== VIT_12s0142g00180 Peroxisomal and mitochondrial division factor 2, Vitis vinifera [F6HNZ3] ==

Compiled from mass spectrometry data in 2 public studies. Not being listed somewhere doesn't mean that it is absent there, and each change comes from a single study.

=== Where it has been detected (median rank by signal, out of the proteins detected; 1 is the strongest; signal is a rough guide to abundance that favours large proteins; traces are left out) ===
- leaf petiole  rank 540 of 3900 (1 study)
- leaf petiole (Vitis vinifera with Grapevine red blotch virus)  rank 630 of 4000 (1 study)
- leaf  rank 1300 of 2900 (1 study)
- leaf (Vitis vinifera with Grapevine red blotch virus)  rank 1300 of 3000 (1 study)

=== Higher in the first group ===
- veraison vs pre-veraison, in berry mesocarp of Niagara Rosada grapevine: 5.1-fold (n=3)
- post-veraison vs pre-veraison, in berry mesocarp of Niagara Rosada grapevine: 7.7-fold (n=3)
- post-veraison vs veraison, in berry mesocarp of Niagara Rosada grapevine: 1.6-fold (n=3)